Mouse four-factor mini-oocytes compared with fully grown oocytes from the ovary (1 to 136 of 2462)

Oocyte-like cells (mini-oocytes) were made from mouse embryonic stem cells by inducing four oocyte transcription factors, NOBOX, FIGLA, TBPL2 and LHX8, in a two-dimensional culture without somatic support cells. After 21 days they were compared with fully grown oocytes collected from gonadotropin-primed mice. Proteins were measured by label-free data-independent mass spectrometry.

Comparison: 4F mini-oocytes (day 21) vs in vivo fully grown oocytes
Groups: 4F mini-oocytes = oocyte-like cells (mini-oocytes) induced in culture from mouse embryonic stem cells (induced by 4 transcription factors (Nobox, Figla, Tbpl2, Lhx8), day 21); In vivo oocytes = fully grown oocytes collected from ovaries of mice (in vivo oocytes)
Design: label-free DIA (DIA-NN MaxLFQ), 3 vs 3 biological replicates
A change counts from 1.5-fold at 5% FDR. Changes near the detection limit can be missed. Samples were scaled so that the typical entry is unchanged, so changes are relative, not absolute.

Of 4089 proteins tested, 1153 were higher and 1309 lower in “4F mini-oocytes” than in “In vivo oocytes”.

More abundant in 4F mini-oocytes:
{"Symbol": "Psip1", "Protein name": "PC4 and SFRS1-interacting protein", "Factor": "36-fold", "Same direction in": "3/3"}
{"Symbol": "H1-4", "Protein name": "Histone H1.4", "Factor": "31-fold", "Same direction in": "3/3"}
{"Symbol": "Prkacb", "Protein name": "cAMP-dependent protein kinase catalytic subunit beta", "Factor": "31-fold", "Same direction in": "3/3"}
{"Symbol": "Casp6", "Protein name": "Caspase-6", "Factor": "29-fold", "Same direction in": "3/3"}
{"Symbol": "Macroh2a1", "Protein name": "Core histone macro-H2A.1", "Factor": "21-fold", "Same direction in": "3/3"}
{"Symbol": "Abracl", "Protein name": "Costars family protein ABRACL", "Factor": "20-fold", "Same direction in": "3/3"}
{"Symbol": "Nufip2", "Protein name": "FMR1-interacting protein NUFIP2", "Factor": "18-fold", "Same direction in": "3/3"}
{"Symbol": "Dnajc2", "Protein name": "DnaJ homolog subfamily C member 2", "Factor": "17-fold", "Same direction in": "3/3"}
{"Symbol": "Wipf2", "Protein name": "WAS/WASL-interacting protein family member 2", "Factor": "16-fold", "Same direction in": "3/3"}
{"Symbol": "Acot2", "Protein name": "Acyl-coenzyme A thioesterase 2, mitochondrial", "Factor": "14-fold", "Same direction in": "3/3"}
{"Symbol": "Dysf", "Protein name": "Dysferlin", "Factor": "14-fold", "Same direction in": "3/3"}
{"Symbol": "Exosc10", "Protein name": "Exosome complex component 10", "Factor": "14-fold", "Same direction in": "3/3"}
{"Symbol": "Prkaca", "Protein name": "cAMP-dependent protein kinase catalytic subunit alpha", "Factor": "13-fold", "Same direction in": "3/3"}
{"Symbol": "Dpysl2", "Protein name": "Dihydropyrimidinase-related protein 2", "Factor": "13-fold", "Same direction in": "3/3"}
{"Symbol": "Acadm", "Protein name": "Medium-chain specific acyl-CoA dehydrogenase, mitochondrial", "Factor": "13-fold", "Same direction in": "3/3"}
{"Symbol": "Dpysl3", "Protein name": "Dihydropyrimidinase-like 3", "Factor": "12-fold", "Same direction in": "3/3"}
{"Symbol": "Npepl1", "Protein name": "Probable aminopeptidase NPEPL1", "Factor": "12-fold", "Same direction in": "3/3"}
{"Symbol": "Srsf11", "Protein name": "Serine and arginine-rich splicing factor 11", "Factor": "12-fold", "Same direction in": "3/3"}
{"Symbol": "Akap8", "Protein name": "A-kinase anchor protein 8", "Factor": "12-fold", "Same direction in": "3/3"}
{"Symbol": "Ilf2", "Protein name": "Interleukin enhancer-binding factor 2", "Factor": "11-fold", "Same direction in": "3/3"}
{"Symbol": "Rufy3", "Protein name": "Protein RUFY3", "Factor": "11-fold", "Same direction in": "3/3"}
{"Symbol": "Prmt9", "Protein name": "Protein arginine N-methyltransferase 9", "Factor": "11-fold", "Same direction in": "3/3"}
{"Symbol": "Ddx27", "Protein name": "Probable ATP-dependent RNA helicase DDX27", "Factor": "11-fold", "Same direction in": "3/3"}
{"Symbol": "Tatdn1", "Protein name": "Deoxyribonuclease TATDN1", "Factor": "11-fold", "Same direction in": "3/3"}
{"Symbol": "Dpp7", "Protein name": "Dipeptidyl peptidase 2", "Factor": "11-fold", "Same direction in": "3/3"}
{"Symbol": "Syne1", "Protein name": "Nesprin-1", "Factor": "11-fold", "Same direction in": "3/3"}
{"Symbol": "Srsf10", "Protein name": "Serine/arginine-rich splicing factor 10", "Factor": "11-fold", "Same direction in": "3/3"}
{"Symbol": "Vps33a", "Protein name": "Vacuolar protein sorting-associated protein 33A", "Factor": "10-fold", "Same direction in": "3/3"}
{"Symbol": "Ddx5", "Protein name": "Probable ATP-dependent RNA helicase DDX5", "Factor": "10-fold", "Same direction in": "3/3"}
{"Symbol": "Faf2", "Protein name": "FAS-associated factor 2", "Factor": "10-fold", "Same direction in": "3/3"}
{"Symbol": "Blvrb", "Protein name": "Flavin reductase (NADPH)", "Factor": "10-fold", "Same direction in": "3/3"}
{"Symbol": "Sybu", "Protein name": "Syntabulin", "Factor": "9.9-fold", "Same direction in": "3/3"}
{"Symbol": "Mrps7", "Protein name": "Small ribosomal subunit protein uS7m", "Factor": "9.7-fold", "Same direction in": "3/3"}
{"Symbol": "Slc27a2", "Protein name": "Long-chain fatty acid transport protein 2", "Factor": "9.4-fold", "Same direction in": "3/3"}
{"Symbol": "Hnrnpk", "Protein name": "Heterogeneous nuclear ribonucleoprotein K", "Factor": "9.3-fold", "Same direction in": "3/3"}
{"Symbol": "Lpp", "Protein name": "Lipoma-preferred partner homolog", "Factor": "9.3-fold", "Same direction in": "3/3"}
{"Symbol": "Myef2", "Protein name": "Myelin expression factor 2", "Factor": "9.3-fold", "Same direction in": "3/3"}
{"Symbol": "Nacc1", "Protein name": "Nucleus accumbens-associated protein 1", "Factor": "9.3-fold", "Same direction in": "3/3"}
{"Symbol": "Gatad2b", "Protein name": "Transcriptional repressor p66-beta", "Factor": "9.1-fold", "Same direction in": "3/3"}
{"Symbol": "Pls3", "Protein name": "Plastin-3", "Factor": "9-fold", "Same direction in": "3/3"}
{"Symbol": "Tgoln1", "Protein name": "Trans-Golgi network integral membrane protein 1", "Factor": "9-fold", "Same direction in": "3/3"}
{"Symbol": "Plcg2", "Protein name": "1-phosphatidylinositol 4,5-bisphosphate phosphodiesterase gamma-2", "Factor": "8.8-fold", "Same direction in": "3/3"}
{"Symbol": "Bcat2", "Protein name": "Branched-chain-amino-acid aminotransferase, mitochondrial", "Factor": "8.7-fold", "Same direction in": "3/3"}
{"Symbol": "Glb1", "Protein name": "Beta-galactosidase", "Factor": "8.7-fold", "Same direction in": "3/3"}
{"Symbol": "Alyref", "Protein name": "THO complex subunit 4", "Factor": "8.7-fold", "Same direction in": "3/3"}

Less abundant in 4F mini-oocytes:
{"Gene": "Peak1", "Protein name": "Inactive tyrosine-protein kinase PEAK1", "Factor": "170-fold", "Same direction in": "3/3"}
{"Gene": "Prdx4", "Protein name": "Peroxiredoxin-4", "Factor": "92-fold", "Same direction in": "3/3"}
{"Gene": "Phip", "Protein name": "PH-interacting protein", "Factor": "83-fold", "Same direction in": "3/3"}
{"Gene": "Fbxw20", "Protein name": "F-box and WD-40 domain protein 12", "Factor": "68-fold", "Same direction in": "3/3"}
{"Gene": "Oas1d", "Protein name": "Inactive 2'-5'-oligoadenylate synthase 1D", "Factor": "67-fold", "Same direction in": "3/3"}
{"Gene": "Elobl", "Protein name": "Elongin B-like", "Factor": "57-fold", "Same direction in": "3/3"}
{"Gene": "Msrb3", "Protein name": "Methionine-R-sulfoxide reductase B3, mitochondrial", "Factor": "51-fold", "Same direction in": "3/3"}
{"Gene": "Pramel29", "Protein name": "PRAME like 29", "Factor": "51-fold", "Same direction in": "3/3"}
{"Gene": "Fbxw22", "Protein name": "F-box and WD-40 domain protein 22", "Factor": "48-fold", "Same direction in": "3/3"}
{"Gene": "Fbxw19", "Protein name": "F-box and WD-40 domain protein 19", "Factor": "42-fold", "Same direction in": "3/3"}
{"Gene": "Fbxw21", "Protein name": "F-box and WD-40 domain protein 21", "Factor": "39-fold", "Same direction in": "3/3"}
{"Gene": "Mfge8", "Protein name": "Lactadherin", "Factor": "38-fold", "Same direction in": "2/2"}
{"Gene": "Kif23", "Protein name": "Kinesin-like protein KIF23", "Factor": "36-fold", "Same direction in": "3/3"}
{"Gene": "Reep2", "Protein name": "Receptor expression-enhancing protein 2", "Factor": "36-fold", "Same direction in": "2/2"}
{"Gene": "Ftdc2", "Protein name": "Ferritin", "Factor": "34-fold", "Same direction in": "3/3"}
{"Gene": "Frmpd4", "Protein name": "FERM and PDZ domain-containing protein 4", "Factor": "32-fold", "Same direction in": "3/3"}
{"Gene": "Fbxw18", "Protein name": "Expressed sequence C85627", "Factor": "31-fold", "Same direction in": "3/3"}
{"Gene": "Oog4", "Protein name": "Oog4 protein", "Factor": "29-fold", "Same direction in": "3/3"}
{"Gene": "Tubal3", "Protein name": "Tubulin alpha chain-like 3", "Factor": "28-fold", "Same direction in": "3/3"}
{"Gene": "Smarcal1", "Protein name": "SWI/SNF-related matrix-associated actin-dependent regulator of chromatin subfamily A-like protein 1", "Factor": "28-fold", "Same direction in": "3/3"}
{"Gene": "Sipa1l1", "Protein name": "Signal-induced proliferation-associated 1-like protein 1", "Factor": "28-fold", "Same direction in": "2/2"}
{"Gene": "Nlrp9b", "Protein name": "NACHT, LRR and PYD domains-containing protein 9B", "Factor": "27-fold", "Same direction in": "3/3"}
{"Gene": "Dnmt1", "Protein name": "DNA (cytosine-5)-methyltransferase 1", "Factor": "26-fold", "Same direction in": "3/3"}
{"Gene": "Gstm5", "Protein name": "Glutathione S-transferase Mu 5", "Factor": "26-fold", "Same direction in": "3/3"}
{"Gene": "Fbxw27", "Protein name": "F-box and WD-40 domain protein 27", "Factor": "22-fold", "Same direction in": "3/3"}
{"Gene": "Dnmt3a", "Protein name": "DNA (cytosine-5)-methyltransferase 3A", "Factor": "21-fold", "Same direction in": "2/2"}
{"Gene": "Ube2q2l", "Protein name": "E2 ubiquitin-conjugating enzyme", "Factor": "20-fold", "Same direction in": "3/3"}
{"Gene": "Nlrp2", "Protein name": "NACHT", "Factor": "19-fold", "Same direction in": "3/3"}
{"Gene": "Fbxw16", "Protein name": "F-box and WD-40 domain protein 16", "Factor": "19-fold", "Same direction in": "3/3"}
{"Gene": "Nlrp9a", "Protein name": "NACHT, LRR and PYD domains-containing protein 9A", "Factor": "18-fold", "Same direction in": "3/3"}
{"Gene": "Slco3a1", "Protein name": "Solute carrier organic anion transporter family member 3A1", "Factor": "18-fold", "Same direction in": "3/3"}
{"Gene": "Gdf9", "Protein name": "Growth/differentiation factor 9", "Factor": "18-fold", "Same direction in": "3/3"}
{"Gene": "Fbxw28", "Protein name": "F-box and WD-40 domain protein 28", "Factor": "17-fold", "Same direction in": "3/3"}
{"Gene": "Upp1", "Protein name": "Uridine phosphorylase 1", "Factor": "17-fold", "Same direction in": "3/3"}
{"Gene": "Asz1", "Protein name": "Ankyrin repeat, SAM and basic leucine zipper domain-containing protein 1", "Factor": "17-fold", "Same direction in": "3/3"}
{"Gene": "Myo1b", "Protein name": "Unconventional myosin-Ib", "Factor": "16-fold", "Same direction in": "3/3"}
{"Gene": "Cenpf", "Protein name": "Centromere protein F", "Factor": "16-fold", "Same direction in": "3/3"}
{"Gene": "Mtch1", "Protein name": "Mitochondrial carrier homolog 1", "Factor": "16-fold", "Same direction in": "3/3"}
{"Gene": "Pttg1ip", "Protein name": "Pituitary tumor-transforming gene 1 protein-interacting protein", "Factor": "16-fold", "Same direction in": "3/3"}
{"Gene": "Lamb1", "Protein name": "Laminin subunit beta-1", "Factor": "16-fold", "Same direction in": "3/3"}
{"Gene": "Hpcal1", "Protein name": "Hippocalcin-like protein 1", "Factor": "16-fold", "Same direction in": "3/3"}
{"Gene": "Tsc22d1", "Protein name": "TSC22 domain family protein 1", "Factor": "15-fold", "Same direction in": "3/3"}
{"Gene": "Acox3", "Protein name": "Peroxisomal acyl-coenzyme A oxidase 3", "Factor": "15-fold", "Same direction in": "3/3"}
{"Gene": "Rragb", "Protein name": "Ras-related GTP-binding protein B", "Factor": "15-fold", "Same direction in": "3/3"}
{"Gene": "Tubb3", "Protein name": "Tubulin beta-3 chain", "Factor": "14-fold", "Same direction in": "3/3"}

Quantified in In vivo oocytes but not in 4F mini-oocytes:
{"Gene": "Cdo1", "Protein": "Cysteine dioxygenase type 1", "Replicates detected": "3/3"}
{"Gene": "Tenm4", "Protein": "Teneurin-4", "Replicates detected": "3/3"}
{"Gene": "Heph", "Protein": "Hephaestin", "Replicates detected": "3/3"}
{"Gene": "Pramel25", "Protein": "PRAME like 25", "Replicates detected": "3/3"}
{"Gene": "Prr5l", "Protein": "Proline-rich protein 5-like", "Replicates detected": "3/3"}
{"Gene": "Arhgap28", "Protein": "Rho GTPase-activating protein 28", "Replicates detected": "3/3"}
{"Gene": "Tmem106c", "Protein": "Transmembrane protein 106C", "Replicates detected": "3/3"}
{"Gene": "Pxmp2", "Protein": "Peroxisomal membrane protein 2", "Replicates detected": "3/3"}
{"Gene": "Dclk1", "Protein": "non-specific serine/threonine protein kinase", "Replicates detected": "3/3"}
{"Gene": "Pramel32", "Protein": "PRAME like 32", "Replicates detected": "3/3"}
{"Gene": "Sema7a", "Protein": "Semaphorin-7A", "Replicates detected": "3/3"}
{"Gene": "Ptrhd1", "Protein": "Putative peptidyl-tRNA hydrolase PTRHD1", "Replicates detected": "3/3"}
{"Gene": "Scg3", "Protein": "Secretogranin-3", "Replicates detected": "3/3"}
{"Gene": "Cemip2", "Protein": "Cell surface hyaluronidase", "Replicates detected": "3/3"}
{"Gene": "Synpo", "Protein": "Synaptopodin", "Replicates detected": "3/3"}
{"Gene": "Itga2", "Protein": "Integrin alpha-2", "Replicates detected": "3/3"}
{"Gene": "Col13a1", "Protein": "Collagen alpha-1(XIII) chain", "Replicates detected": "3/3"}
{"Gene": "Tubb4a", "Protein": "Tubulin beta-4A chain", "Replicates detected": "3/3"}
{"Gene": "Tktl2", "Protein": "Transketolase-like protein 2", "Replicates detected": "3/3"}
{"Gene": "Csrp2", "Protein": "Cysteine and glycine-rich protein 2", "Replicates detected": "3/3"}
{"Gene": "Mastl", "Protein": "Serine/threonine-protein kinase greatwall", "Replicates detected": "3/3"}
{"Gene": "Npr2", "Protein": "Atrial natriuretic peptide receptor 2", "Replicates detected": "3/3"}
{"Gene": "Plp1", "Protein": "Myelin proteolipid protein", "Replicates detected": "3/3"}
{"Gene": "Oas1h", "Protein": "2',5'-oligoadenylate synthetase-like 6", "Replicates detected": "3/3"}
{"Gene": "Oog2", "Protein": "Oogenesin-2", "Replicates detected": "3/3"}
{"Gene": "Rapgef5", "Protein": "Rap guanine nucleotide exchange factor 5", "Replicates detected": "3/3"}
{"Gene": "Lig4", "Protein": "DNA ligase 4", "Replicates detected": "3/3"}
{"Gene": "Phex", "Protein": "Phosphate-regulating neutral endopeptidase PHEX", "Replicates detected": "3/3"}
{"Gene": "Serpina3k", "Protein": "Serine protease inhibitor A3K", "Replicates detected": "3/3"}
{"Gene": "Slc16a3", "Protein": "Monocarboxylate transporter 4", "Replicates detected": "3/3"}
{"Gene": "Ccno", "Protein": "Cyclin-O", "Replicates detected": "3/3"}
{"Gene": "Scarb1", "Protein": "Scavenger receptor class B member 1", "Replicates detected": "3/3"}
{"Gene": "Ndufb8", "Protein": "NADH dehydrogenase [ubiquinone] 1 beta subcomplex subunit 8, mitochondrial", "Replicates detected": "3/3"}
{"Gene": "Nlrp9c", "Protein": "NACHT, LRR and PYD domains-containing protein 9C", "Replicates detected": "3/3"}
{"Gene": "Sytl2", "Protein": "Synaptotagmin-like protein 2", "Replicates detected": "3/3"}
{"Gene": "Smpdl3b", "Protein": "Acid sphingomyelinase-like phosphodiesterase 3b", "Replicates detected": "3/3"}
{"Gene": "Fzr1", "Protein": "Fizzy-related protein homolog", "Replicates detected": "3/3"}
{"Gene": "Uqcrfs1", "Protein": "Cytochrome b-c1 complex subunit Rieske, mitochondrial", "Replicates detected": "3/3"}
{"Gene": "Spry4", "Protein": "Protein sprouty homolog 4", "Replicates detected": "3/3"}
{"Gene": "Jam2", "Protein": "Junctional adhesion molecule B", "Replicates detected": "3/3"}
{"Gene": "Enpp1", "Protein": "Ectonucleotide pyrophosphatase/phosphodiesterase family member 1", "Replicates detected": "3/3"}
{"Gene": "Mindy1", "Protein": "Ubiquitin carboxyl-terminal hydrolase MINDY-1", "Replicates detected": "3/3"}
{"Gene": "Steap3", "Protein": "Metalloreductase STEAP3", "Replicates detected": "3/3"}
{"Gene": "Thoc3", "Protein": "THO complex subunit 3", "Replicates detected": "3/3"}
{"Gene": "Hsd11b2", "Protein": "11-beta-hydroxysteroid dehydrogenase type 2", "Replicates detected": "3/3"}
{"Gene": "Agr3", "Protein": "Anterior gradient protein 3", "Replicates detected": "3/3"}

Lower in mini-oocytes are many proteins restricted to oocytes: F-box proteins of the FBXW16 to FBXW28 group, OOG4, PRAMEL29, NLRP9B, NLRP2 and ELOBL, as well as DNMT1 and DNMT3A. Higher are nuclear and RNA-processing proteins such as PSIP1, histone H1.4, macroH2A.1, SRSF10, SRSF11 and DDX5, which fits a much smaller cell with a relatively larger nucleus. The two groups differ in origin, genetic background and number of cells pooled, so proteins near the detection limit are less reliable.